Hordeum vulgare A0A287JCK8 – Uncharacterized protein

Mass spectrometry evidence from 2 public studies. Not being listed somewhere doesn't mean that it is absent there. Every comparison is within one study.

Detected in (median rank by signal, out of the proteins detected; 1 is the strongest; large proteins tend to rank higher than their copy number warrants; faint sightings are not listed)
  root	no. 290 of 1900 (1 study)
  shoot	no. 440 of 1800 (1 study)
  root tip	no. 980 of 3900 (1 study)